Phospholipid oxidation in human MDA-MB-231 cells after 2 h of 3 µM iron(III) salophene compound 1

Human MDA-MB-231 breast cancer cells were given 3 µM of compound 1, a chlorido iron(III) salophene complex, or DMSO for 2 h before targeted LC-MS/MS of oxidized phospholipids. The complex is thought to act through iron redox cycling that generates radicals, oxidizes polyunsaturated chains in membrane phospholipids and overwhelms the cell's detoxification of lipid hydroperoxides. The panel covers PC, PE and PI species carrying oxygenated arachidonoyl or adrenoyl chains.

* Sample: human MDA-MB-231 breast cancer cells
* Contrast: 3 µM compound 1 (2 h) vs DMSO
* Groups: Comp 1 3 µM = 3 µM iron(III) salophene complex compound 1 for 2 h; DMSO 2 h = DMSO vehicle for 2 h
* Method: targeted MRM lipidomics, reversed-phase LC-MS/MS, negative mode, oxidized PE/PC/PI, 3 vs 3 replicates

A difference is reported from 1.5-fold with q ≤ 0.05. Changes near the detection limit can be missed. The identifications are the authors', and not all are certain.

Of 33 compounds tested, 31 were higher and none lower in “Comp 1 3 µM” than in “DMSO 2 h”.

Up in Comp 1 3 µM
* PC 18:1/20:4;O3	84×, 3/3 agree
* PE 18:0/22:4;O3 (tentative)	83×, 3/3 agree
* PI 18:0/20:4;O3	52×, 3/3 agree
* PI 18:1/20:4;O2	46×, 3/3 agree
* PC 16:0/20:4;O3	41×, 3/3 agree
* PC 18:0/20:4;O3	39×, 3/3 agree
* PI 18:0/22:4;O3 (tentative)	30×, 3/3 agree
* PI 18:1/20:4;O3	28×, 3/3 agree
* PE 18:1/20:4;O3	28×, 3/3 agree
* PE 18:0/20:4;O3	27×, 3/3 agree
* PC 16:0/22:4;O2 (tentative)	23×, 3/3 agree
* PI 18:0/20:4;O2	22×, 3/3 agree
* PC 18:1/20:4;O2	13×, 3/3 agree
* PI 18:1/20:4;O	13×, 3/3 agree
* PI 18:0/22:4;O2 (tentative)	10×, 3/3 agree
* PI 16:0/20:4;O	9.8×, 3/3 agree
* PE 16:0/20:4;O	7.6×, 3/3 agree
* PI 18:0/20:4;O	7×, 3/3 agree
* PE 18:1/20:4;O2	6.9×, 3/3 agree
* PC 18:0/20:4;O2	6.5×, 3/3 agree
* PE 18:0/22:4;O2 (tentative)	5.8×, 3/3 agree
* PE 16:0/22:4;O	5.1×, 3/3 agree
* PE 18:0/20:4;O2	5×, 3/3 agree
* PE 18:1/20:4;O	4.9×, 3/3 agree
* PI 18:0/22:4;O	4.3×, 3/3 agree
* PI 16:0/20:4;O3	4×, 3/3 agree
* PC 18:0/20:4;O	3.7×, 3/3 agree
* PC 16:0/20:4;O	3.6×, 3/3 agree
* PC 16:0/20:4;O2	3.5×, 3/3 agree
* PC 18:1/20:4;O	3.2×, 3/3 agree
* PE 18:0/20:4;O	2.9×, 3/3 agree

Nearly every measured oxidized species rises, and the triply oxygenated forms show the steepest increases. Oxidized PI species are prominent among the largest changes, for example PI 18:0/20:4;O3 and PI 18:1/20:4;O2.